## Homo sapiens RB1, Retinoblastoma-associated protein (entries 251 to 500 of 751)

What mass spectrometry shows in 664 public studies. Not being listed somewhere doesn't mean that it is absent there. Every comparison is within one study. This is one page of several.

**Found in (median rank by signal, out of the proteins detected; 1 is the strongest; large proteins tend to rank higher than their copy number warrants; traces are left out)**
• DLD-1 cells | #2500 of 4600 (7 studies, 880 to 3300)
• K562 cells | #3000 of 6500 (18 studies, middle half 2200 to 3400)
• MM6 cells | #2900 of 5900 (1 study)
• HBEC3-KT cells | #2500 of 4600 (1 study)
• HepG2 cells | #3300 of 7800 (12 studies, middle half 2900 to 4100)
• KCNR cells | #3500 of 8700 (1 study)
• HUVEC | #3400 of 8500 (3 studies, 3300 to 3500)
• induced neurons | #3300 of 7600 (3 studies, 2600 to 4200)
• HUVEC-CS cells | #2900 of 5900 (1 study)
• Calu-3 cells | #3200 of 7400 (2 studies, 1800 to 4700)
• TT cells | #3400 of 8100 (1 study)
• prostate tumor orthograft (Homo sapiens with Mus musculus) | #2100 of 3000 (1 study)
• DAOY cells | #2900 of 5900 (2 studies, 2800 to 3000)
• A-498 cells | #3300 of 7400 (1 study)
• dermal fibroblasts | #2900 of 5900 (3 studies, 2500 to 4400)
• aortic endothelial cells | #3600 of 8600 (1 study)
• hematopoietic stem cells | #2300 of 3500 (1 study)
• KM12C cells | #3200 of 6800 (1 study)
• KURAMOCHI cells | #2700 of 5100 (1 study)
• A549 cells | #3200 of 6700 (20 studies, middle half 2200 to 3900)
• MUTZ-3 cells | #2500 of 4200 (1 study)
• LUHMES cells | #2700 of 4700 (2 studies, 2000 to 3300)
• cancer-associated fibroblasts | #3200 of 6700 (2 studies, 2500 to 3900)
• ES-2 cells | #2700 of 4800 (1 study)
• SK-MEL-2 cells | #3200 of 6600 (1 study)
• diffuse intrinsic pontine glioma cells | #2300 of 3300 (1 study)
• HSMM-C3 cells | #2500 of 4100 (1 study)
• prostate cancer cells | #3600 of 8400 (2 studies, 2700 to 4500)
• osteosarcoma cells | #3300 of 7100 (1 study)
• A549-ACE2 cells | #3000 of 6000 (2 studies, 2600 to 3500)
• lung microvascular endothelial cells | #2700 of 4600 (1 study)
• monocyte-derived macrophages | #3100 of 6300 (2 studies, 2500 to 3800)
• breast | #3000 of 5900 (1 study)
• CD4+ T cells | #3500 of 7700 (2 studies, 2800 to 4100)
• JHOC-5 cells | #3300 of 6900 (2 studies, 2900 to 3600)
• mobilized peripheral blood CD34+ cells | #3600 of 8300 (1 study)
• double-positive cells | #3000 of 5800 (1 study)
• HFFF-TERT fibroblasts (Homo sapiens with human cytomegalovirus) | #3000 of 5800 (1 study)
• pancreas | #3200 of 6300 (2 studies, 2900 to 3400)
• SK-N-BE(2) cells (Homo sapiens with Human alphaherpesvirus 3) | #3000 of 5600 (1 study)
• MRC-5 cells (Homo sapiens with Simian adenovirus Y25 with Severe acute respiratory syndrome coronavirus 2) | #3100 of 5900 (1 study)
• CD4+ CAR-T cells | #2900 of 5100 (1 study)
• HEK293 Flp-In cells | #3700 of 8400 (1 study)
• BxPC-3 cells | #2300 of 3300 (1 study)
• glioblastoma cells | #3800 of 8700 (2 studies, 900 to 6600)
• AML blasts | #3100 of 5800 (2 studies, 3000 to 3100)
• differentiated neural progenitor cells | #3100 of 5900 (1 study)
• umbilical vein endothelial cells | #3300 of 6500 (1 study)
• H441 cells | #3600 of 7700 (2 studies, 3000 to 4200)
• HMC3 cells | #3700 of 8100 (2 studies, 2800 to 4500)
• cholangiocytes | #3500 of 7500 (1 study)
• pelvis bone marrow | #3100 of 5500 (1 study)
• MM.1S cells | #3300 of 6400 (6 studies, 1800 to 3700)
• Panc-1 cells | #3400 of 6600 (5 studies, 2200 to 3800)
• urothelial tumoroids | #2600 of 3800 (1 study)
• HFFF2 cells | #3400 of 6700 (1 study)
• neuroblastoma cells | #2600 of 3800 (1 study)
• mesenchymal stem cells | #3500 of 6900 (2 studies, 3400 to 3600)
• kidney endothelial cells | #3900 of 8500 (1 study)
• EA.hy926 cells | #3800 of 7900 (2 studies, 3200 to 4400)
• cardiac endothelial cells | #3900 of 8400 (1 study)
• HEK293 cells | #3600 of 7100 (24 studies, middle half 2600 to 4400)
• NBL-S cells | #2700 of 3900 (1 study)
• colon cancer cells | #3400 of 6100 (1 study)
• LPS141 cells | #3500 of 6600 (1 study)
• iPSC-derived neurons | #3900 of 8200 (2 studies, 2500 to 5300)
• N/TERT keratinocytes | #3000 of 4700 (1 study)
• HEK293T cells | #3600 of 6700 (24 studies, middle half 2800 to 4100)
• BT-549 cells | #3600 of 7000 (1 study)
• liver endothelial cells | #4000 of 8400 (1 study)
• OE33 cells | #3200 of 5500 (1 study)
• pelvis | #3200 of 5400 (1 study)
• iPSC-derived macrophages | #3700 of 7200 (2 studies, 3400 to 4000)
• Merkel cell carcinoma xenograft tumor (Homo sapiens with Mus musculus) | #4500 of 11000 (1 study)
• tumor pericytes | #3300 of 5600 (1 study)
• A549-ACE2 cells (Homo sapiens with Severe acute respiratory syndrome coronavirus 2) | #3400 of 6000 (2 studies, 3000 to 3900)
• colorectal tumor | #4000 of 8000 (2 studies, 3000 to 4900)
• IGROV1 cells | #3200 of 5200 (1 study)
• lung endothelial cells | #4100 of 8500 (1 study)
• iPSC-derived cardiomyocytes | #4600 of 11000 (1 study)
• brain microvascular endothelial cells | #3600 of 6500 (2 studies, 3500 to 3700)
• U-87 MG cells | #3900 of 7900 (2 studies, 3800 to 4100)
• cervical squamous cell carcinoma cells | #3500 of 6300 (1 study)
• neurons | #3400 of 5800 (1 study)
• induced pluripotent stem cells | #4000 of 7900 (9 studies, middle half 3500 to 4500)
• PNT1A cells | #3300 of 5300 (1 study)
• AGS cells | #3300 of 5300 (3 studies, 2900 to 4000)
• acute myeloid leukemia cells | #3000 of 4300 (1 study)
• retinal pigment epithelium | #3800 of 7100 (1 study)
• T-REx-293 cells | #3800 of 7100 (2 studies, 2900 to 4800)
• SK-N-BE(2)-C cells | #3100 of 4700 (1 study)
• A2780 cells | #4000 of 7600 (2 studies, 3800 to 4100)
• vertebra | #3500 of 5700 (1 study)
• placenta barrier model | #3800 of 7000 (1 study)
• LNCaP cells | #3700 of 6400 (4 studies, 2200 to 4500)
• pancreatic tumor | #4200 of 8200 (2 studies, 4000 to 4400)
• lung | #4600 of 9800 (2 studies, 4200 to 5000)
• pancreatic cancer cells | #3900 of 7000 (2 studies)
• lentoid bodies | #4400 of 8700 (1 study)
• endothelial colony forming cells | #4300 of 8300 (1 study)
• MDA-MB-468 cells | #4300 of 8200 (2 studies, 1800 to 6800)
• A549-ACE2 cells (Homo sapiens with Severe acute respiratory syndrome-related coronavirus) | #3600 of 5700 (1 study)
• OVCAR-3 cells | #4500 of 8700 (2 studies, 4300 to 4700)
• PC-3 cells | #4100 of 7200 (6 studies, 3000 to 5400)
• pericytes | #3900 of 6500 (1 study)
• pericytes (Homo sapiens with Severe acute respiratory syndrome coronavirus 2) | #3900 of 6500 (1 study)
• ovarian tumor | #4200 of 7300 (1 study)
• pericytes (Homo sapiens with Human immunodeficiency virus 1 with Severe acute respiratory syndrome coronavirus 2) | #3900 of 6500 (1 study)
• colon organoids | #4200 of 7500 (1 study)
• blood outgrowth endothelial cells | #4500 of 8300 (1 study)
• intestinal epithelial cell monolayers | #3700 of 5500 (1 study)
• NCI-H1975 cells | #4500 of 7900 (1 study)
• pancreatic neuroendocrine neoplasm | #4300 of 7000 (1 study)
• stem cell-derived cerebral organoids | #3800 of 5600 (1 study)
• iPSC-derived midbrain progenitor cells | #4300 of 6700 (1 study)
• VL-17A cells | #4100 of 6100 (1 study)
• colorectal adenoma | #4100 of 6300 (2 studies, 3300 to 4900)
• iPSC-derived myoblasts | #4000 of 5700 (1 study)
• N/TERT-1 keratinocytes | #4300 of 6900 (1 study)
• proximal tubular epithelial cells | #4200 of 6400 (1 study)
• NCI-H2030 cells | #4200 of 6200 (1 study)
• OV81.2 cells | #4500 of 7200 (1 study)
• IMR-90 cells | #4700 of 7500 (1 study)
• HMy2.C1R cells | #4800 of 7700 (1 study)
• VCaP cells | #4600 of 7100 (1 study)
• iPSC-derived astrocytes | #4600 of 6900 (3 studies, 4600 to 4700)
• liver metastasis | #4700 of 7000 (1 study)
• valve interstitial cells | #4900 of 7600 (1 study)
• OV231 cells | #4900 of 7200 (1 study)

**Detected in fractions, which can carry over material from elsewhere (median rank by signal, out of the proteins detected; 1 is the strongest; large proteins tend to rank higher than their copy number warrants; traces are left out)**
• T47D cells, mitochondria | #280 of 2100 (1 study)
• MCF-12F cells, mitochondria | #290 of 2100 (1 study)
• fibroblasts, nucleus (Homo sapiens with Murine respirovirus) | #560 of 6600 (1 study)
• Huh7 cells, cytoplasm | #550 of 5700 (1 study)
• KOPN-8 cells, cell surface | #340 of 2100 (1 study)
• fibroblasts, nucleus | #620 of 6600 (1 study)
• BEL-1 cells, cell surface | #450 of 2300 (1 study)
• BV-173 cells, cell surface | #580 of 2500 (1 study)
• RPE1 cells, chromatin | #850 of 4600 (1 study)
• TOM-1 cells, cell surface | #680 of 2300 (1 study)
• fibroblasts, cytosol | #1100 of 6100 (1 study)
• fibroblasts, cytosol (Homo sapiens with Murine respirovirus) | #1200 of 5900 (1 study)
• pancreatic cancer cell lines, nucleus | #830 of 2800 (1 study)
• AMO-1 cells, cell surface | #910 of 3300 (1 study)
• Huh7 cells, nucleus | #1100 of 4200 (1 study)
• fibroblasts, organelles | #1400 of 6700 (1 study)
• Jurkat cells, extracellular vesicles | #1300 of 4600 (1 study)
• BLaER1 cells, chromatin | #1300 of 4800 (1 study)
• fibroblasts, organelles (Homo sapiens with Murine respirovirus) | #1600 of 6700 (1 study)

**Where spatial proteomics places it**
• nucleus | U2OS cells, NCI-H1975 cells, Flp-In 293 cells, HEK293 cells, SGBS adipocytes, CFBE41o- cells
• cytosol, including cytoskeleton | HCC827 cells, NCI-H322 cells

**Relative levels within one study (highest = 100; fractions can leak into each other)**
• kidney cancer cell lines 100, haematopoietic and lymphoid cancer cell lines 95, skin cancer cell lines 75, biliary tract cancer cell lines 75, down to prostate cancer cell lines 36
• HCC38 cells 100, CAL-51 cells 94, BT-20 cells 81, HCC1143 cells 70, down to SUM149PT cells 38
• MDA-MB-453 cells 100, MDA-MB-231 cells 65, HCC1599 cells 60, SUM185PE cells 58, down to MDA-MB-468 cells 22
• HT-29 cells 100, RKO cells 84, induced pluripotent stem cells 33
• KOPN-8 cells cell surface 100, BEL-1 cells cell surface 65, BV-173 cells cell surface 51, TOM-1 cells cell surface 47, down to EBV B lymphoblastoid cells cell surface 5
• RS4;11 cells 100, ML-2 cells 77, THP-1 cells 64, PL-21 cells 56, down to MM1 cells 6
• PF-382 cells 100, MOLT-3 cells 90, Jurkat cells 85, P12-ICHIKAWA cells 84, down to COG-LL-394h cells 18
• SU.86.86 cells 100, TT cells 31, COR-L24 cells 8
• Jurkat cells 100, CAL-33 cells 28, SK-N-AS cells 26, HEK293T cells 12
• RPE1 cells 100, HCT116 cells 81, U2OS cells 59, HEK293T cells 49
• Jurkat cells 100, SK-MEL-147 cells 96, BLM cells 72, SK-MEL-2 cells 61, down to NCI-H1975 cells 11
• SW1990 cells 100, HPAC cells 64, PANC-1 cells 54, MIA PaCa-2 cells 48, down to Panc 10.05 cells 40
• Jurkat cells 100, RKO cells 13, MCF7 cells 11, U2OS cells 10, down to LNCaP cells 3
• SK-OV-3 cells 100, KURAMOCHI cells 69, ES-2 cells 65, JHOC-5 cells 61, down to OVSAHO cells 16
• fractions of neural stem cells: nucleus 100, whole 42, cytosol 28
• NOMO-1 cells 100, K562 cells 27, MOLM-16 cells 25
• fractions of HEK293T cells: whole 100, microsomes 54, SEC61b-positive ER membrane vesicles 54
• fractions of MDA-MB-231 cells: blebbisomes 100, motile vesicles 71, small extracellular vesicles 67, large extracellular vesicles 29

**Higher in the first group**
• human 22Rv1 prostate cancer cells vs human RWPE-1 benign prostate epithelial cells | 22Rv1 prostate cancer cells vs benign RWPE-1 cells, both in MEM | 4.6x (n=3)
• human ASC/TERT1 adipose-derived mesenchymal stem cells carrying an empty vector | osteogenic induction for 14 days vs growth medium (day 0), mock control cells | 1.6x (n=3)
• primary B cells isolated from human peripheral blood and cultured | EBV infection (2 days) vs uninfected | 1.6x (n=3)
• primary B cells isolated from human peripheral blood and cultured | EBV infection (4 days) vs uninfected | 2.6x (n=3)
• primary B cells isolated from human peripheral blood and cultured | EBV infection (7 days) vs uninfected | 2.3x (n=3)
• primary B cells isolated from human peripheral blood and cultured | EBV infection (14 days) vs uninfected | 2.2x (n=3)
• primary B cells isolated from human peripheral blood and cultured | EBV infection (28 days) vs uninfected | 2.2x (n=3)
• adipocytes differentiated in culture from stromal vascular fraction cells of human subcutaneous adipose tissue | rosiglitazone vs solvent control | 2.1x (n=7)
• embryoid bodies differentiated from human hi12 iPSCs vs human hi12 induced pluripotent stem cells | embryoid bodies vs iPSCs | 1.3x (n=3)
• microdissected parenchymal regions of pancreas from pancreatic ductal adenocarcinoma patients | neoplastic parenchyma vs histologically healthy acinar parenchyma | 3.5x (n=9)
• human HEK-293 cells with a doxycycline-inducible GFP-TDP-43 wild type transgene | doxycycline induction of GFP-TDP-43 wild type vs uninduced | 1.5x (n=4)
• human HEK293T cells | MLN4924 (2 µM, 24 h) vs DMSO | 1.6x (n=3)
• human HEK293T cells | chronic heat stress 39 °C for 1 day vs 37 °C, wild type | 1.7x (n=3)
• human HEK293T cells | chronic heat stress 39 °C for 1 day vs 37 °C, Hsp90α knockout | 1.6x (n=3)
• human HEK293T cells | chronic heat stress 39 °C for 4 days vs 37 °C, Hsp90α knockout | 1.8x (n=3)
• human HEK293T cells | MLN4924 vs DMSO in complete medium | 1.7x (n=4)
• human HEK293T cells | MLN4924 vs DMSO in cysteine-free medium | 1.5x (n=4)
• human hematopoietic stem cells cultured ex vivo | day 11 vs day 7 of culture | 2.2x (n=4)
• human HFF-1 foreskin fibroblasts | HCMV infection (48 h) vs mock, in wild-type cells | 1.8x (n=4)
• human HFF-1 foreskin fibroblasts | HCMV infection (72 h) vs mock, in wild-type cells | 3.5x (n=4)
• human HFF-1 foreskin fibroblasts | HCMV infection (48 h) vs mock, in ZAP knockout cells | 2x (n=4)
• human HFF-1 foreskin fibroblasts | HCMV infection (72 h) vs mock, in ZAP knockout cells | 3.7x (n=4)
• human HFFF-TERT fibroblasts | MG132 (from 2 h after infection) vs no MG132, in vaccinia virus infection at 12 h | 1.3x (n=3)
• human HT-1080 cells | PSTK knockout vs wild type | 1.7x (n=5)
• human HT-1080 cells | PSTK knockout vs wild type, both treated with BSO | 1.7x (n=5)
• human hTERT-RPE-1 cells synchronised with palbociclib | 15 h (M/early G1) vs 0 h after release from palbociclib arrest | 1.4x (n=2)
• H9 human embryonic stem cells differentiating into induced neurons by NGN2 induction | day 1 vs day 0 of neuronal differentiation | 1.5x (n=2)
• H9 human embryonic stem cells differentiating into induced neurons by NGN2 induction | day 2 vs day 0 of neuronal differentiation | 2.2x (n=2)
• H9 human embryonic stem cells differentiating into induced neurons by NGN2 induction | day 4 vs day 0 of neuronal differentiation | 2.3x (n=2)
• H9 human embryonic stem cells differentiating into induced neurons by NGN2 induction | day 6 vs day 0 of neuronal differentiation | 2.7x (n=2); this study has 3 more such comparisons
• human induced pluripotent stem cells 201B7 vs human dermal fibroblasts HDF1388 in culture | iPSC 201B7 vs parental dermal fibroblasts | 2.3x (n=3)
• human KOLF2.1J iPSCs differentiated into neurons in culture | day 3 of neuronal differentiation vs undifferentiated iPSCs | 1.7x (n=5)
• human NGN3-inducible iPSC-derived neurons (NGN3m line) differentiated in culture | day 3 vs day 0 of doxycycline-induced NGN3 differentiation | quantified only in Day 3 (n=3)
• human LNCaP prostate cancer cells vs human RWPE-1 benign prostate epithelial cells | LNCaP prostate cancer cells vs benign RWPE-1 cells, both in MEM | 1.6x (n=3)
• human MDA-MB-231 breast cancer cells | Melbourne Medium vs conventional DMEM, both in 2D culture | 2.1x (n=4)
• human MDA-MB-231 breast cancer cells vs human MCF-10A breast epithelial cells | MDA-MB-231 triple-negative breast cancer cells vs non-tumorigenic MCF-10A cells | 2x (n=9)
• human PaTu-8902 pancreatic cancer cells | 5 uM brequinar (7 days) vs DMSO | 1.6x (n=3)
• human PC3 prostate cancer cells vs human RWPE-1 benign prostate epithelial cells | PC3 prostate cancer cells vs benign RWPE-1 cells, both in MEM | 2.1x (n=3)
• laser-microdissected cells from formalin-fixed prostate tissue of a patient with signet ring cell carcinoma | signet ring carcinoma cells vs non-cancerous epithelial cells | 2x (n=3)
• human induced pluripotent stem cell-derived retinal pigment epithelium monolayers | 48 h after enzymatic dissociation vs undissociated monolayer | 1.4x (n=3)
• human RPE1 cells arrested in G1 with palbociclib | palbociclib alone (enlarged) vs palbociclib plus Torin1 for 6 days | 1.4x (n=3)
• human RPE1 cells arrested in G1 with palbociclib | enlarged cells vs contact-inhibited cells, both in palbociclib for 6 days | 1.3x (n=3)
• human pluripotent stem cells differentiating into cerebral organoids | 4 days vs 0 min of differentiation | 1.4x (n=4)
• human pluripotent stem cells differentiating into cerebral organoids | 8 days vs 0 min of differentiation | 1.6x (n=4)
• human naive pluripotent stem cells differentiated in 2D culture toward trophectoderm | 2% DMSO vs N2B27 medium without DMSO | 1.6x
• human U251 glioblastoma cells carrying doxycycline-inducible shRNA | DYRK1A knockdown (doxycycline 72 h) vs same cells without doxycycline | 1.6x (n=3)
• chromatin fraction of human U2OS cells | H2O2 (60 min) vs untreated | 2.1x (n=4)

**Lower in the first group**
• human 1BR3-hTERT immortalized fibroblasts | 6 Gy irradiation (48 h) vs untreated, in PBRM1 knockout cells | 3.5x (n=2)
• human A375 melanoma cells | vemurafenib (24 h) vs untreated | 1.8x (n=3)
• human A431 epidermoid carcinoma cells | gefitinib (48 h) vs untreated, both with control siRNA | 1.4x (n=3)
• human A431 epidermoid carcinoma cells | gefitinib (48 h) vs untreated, both with BCL6 siRNA | 1.3x (n=3)
• human A549 lung adenocarcinoma cells | bleomycin (60 ug/mL, 72 h) vs DMSO control | 1.7x (n=5)
• human A673 Ewing sarcoma cells with doxycycline-inducible EWSR1-FLI1 shRNA | doxycycline-induced EWSR1-FLI1 knockdown vs untreated | 1.5x (n=3)
• cytoplasmic fraction of human BEAS-2B bronchial epithelial cells | urban particulate matter (125 µg/mL, 24 h) vs unexposed | 21x (n=3)
• brain organoids derived from human induced pluripotent stem cells | prototypic OROV BeAn infection vs mock | 1.5x (n=3)
• human BT-549 breast cancer cells vs human MCF-10A breast epithelial cells | BT-549 triple-negative breast cancer cells vs non-tumorigenic MCF-10A cells | 6.9x (n=9)
• human CHLA-25 Ewing sarcoma cells with doxycycline-inducible EWSR1-ERG shRNA | doxycycline-induced EWSR1-ERG knockdown vs untreated | 1.8x (n=3)
• primary human coronary artery endothelial cells cultured for 7 days | 1% O2 vs 20% O2 for 7 days | quantified only in 20% O2 (n=5)
• cultured human cells | FBL knockdown vs scrambled control, 96 h | 1.4x (n=3)
• cultured human cells | STM METTL3 inhibitor vs DMSO | 1.3x (n=4)
• human neocortex-derived neuroepithelial stem cell cultures | 120 days of differentiation vs undifferentiated stem cells | 3.1x (n=2)
• human EW-1 Ewing sarcoma cells with doxycycline-inducible EWSR1-FLI1 shRNA | doxycycline-induced EWSR1-FLI1 knockdown vs untreated | 1.6x (n=3)
• human EW-22 Ewing sarcoma cells with doxycycline-inducible EWSR1-FLI1 shRNA | doxycycline-induced EWSR1-FLI1 knockdown vs untreated | 1.7x (n=3)
• human EW-7 Ewing sarcoma cells with doxycycline-inducible EWSR1-FLI1 shRNA | doxycycline-induced EWSR1-FLI1 knockdown vs untreated | 1.9x (n=3)
• human HAP1 cells | IFNα2a vs untreated, in USP18 knockout | 1.5x (n=3)
• human HAP1 cells | NAA35 knockout vs wild type | 7.5x (n=4)
• human HEK293 cells | cycloheximide (100 µg/ml, 24 h) vs DMSO | 1.5x (n=3)
• human HEK293 cells | CC-885 (1 µM, 24 h) vs DMSO | 1.4x (n=3)
• human HEK293 wild-type cells | hypoxia (1% O2, 1 week) vs normoxia (21% O2) | 2.4x (n=3)
• human HMC3 microglial cells | narciclasine (24 h) vs DMSO | 2.2x (n=3)
• human HMC3 microglial cells | Torin2 (24 h) vs DMSO | 2.3x (n=3)
• human HT-1080 fibrosarcoma cells | miR-940 overexpression vs control pre-miR transfection | 6.5x (n=4)
• human HT-29 colorectal adenocarcinoma cells | 25 µM mitragynine (24 h) vs DMSO vehicle | quantified only in vehicle control (n=5)
• human HT-29 colorectal adenocarcinoma cells | 50 µM mitragynine (24 h) vs DMSO vehicle | 1.7x (n=5)
• human hTERT RPE-1 retinal pigment epithelial cells | ionizing radiation-induced senescence vs proliferating cells | 3.2x (n=4)
• human Huh7 cells | 10 µM DUBTAC A1 (48 h) vs DMSO | 1.6x (n=3)
• NP-40-insoluble fraction of human IMR90 lung fibroblasts | replicative senescent vs proliferative | 1.6x (n=4)
• NP-40-insoluble fraction of human IMR90 lung fibroblasts | replicative senescent vs proliferative, both ATP-supplemented | 1.8x (n=4)
• NP-40-soluble fraction of human IMR90 lung fibroblasts | replicative senescent vs proliferative | 2x (n=4)
• NP-40-soluble fraction of human IMR90 lung fibroblasts | replicative senescent vs proliferative, both ATP-supplemented | 2x (n=4)
• total lysate of human IMR90 lung fibroblasts | replicative senescent vs proliferative | 1.8x (n=4)
• proliferative early-passage human IMR90 lung fibroblasts | Inflachromene (5 days) vs untreated | 3.8x (n=3)